**Bacillus subtilis sul, Dihydropteroate synthase [P28822]**

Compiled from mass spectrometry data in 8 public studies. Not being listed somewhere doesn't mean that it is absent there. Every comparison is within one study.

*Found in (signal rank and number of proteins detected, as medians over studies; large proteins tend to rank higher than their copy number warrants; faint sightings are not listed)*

  cultured cells: no. 660 of 1700 (6 studies, 330 to 1100)
  spores: no. 700 of 1300 (1 study)
  pellicle biofilm: no. 1100 of 2500 (1 study)

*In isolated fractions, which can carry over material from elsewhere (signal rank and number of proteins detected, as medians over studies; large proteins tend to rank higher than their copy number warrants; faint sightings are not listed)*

  cultured cells, soluble fraction: no. 500 of 1700 (1 study)

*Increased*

  Bacillus subtilis 168 cells grown in LB | ymcA deletion vs wild type, late exponential phase | 1.8-fold (n=4)
  Bacillus subtilis 168 cells grown in LB | ymcA deletion vs (p)ppGpp0 parent, late exponential phase | 2-fold (n=4)

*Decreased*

  Bacillus subtilis PY79 wild-type cells | 3% ethanol (60 min) vs untreated | 3-fold (n=3)
  Bacillus subtilis PY79 cells with clean deletion of rsbRA-rsbS and all other stressosome components | 3% ethanol (60 min) vs untreated, in stressosome deletion strain | 2.1-fold (n=3)
  Bacillus subtilis PY79 cells with stop codons in rsbRA and rsbS and deletion of other stressosome components | 3% ethanol (60 min) vs untreated, in rsbRA/rsbS stop-codon strain | 6.4-fold (n=3)
  Bacillus subtilis 168 cells grown in LB | transition phase vs late exponential phase, wild type | quantified only in WT late exp. (n=4)
  Bacillus subtilis 168 cells grown in LB | transition phase vs late exponential phase, ymcA deletion | 1.9-fold (n=4)
  pellicle biofilm of Bacillus subtilis NCIB 3610 | 20 h vs 8 h of biofilm growth | 1.5-fold (n=3)
  pellicle biofilm of Bacillus subtilis NCIB 3610 | 32 h vs 8 h of biofilm growth | 1.9-fold (n=3)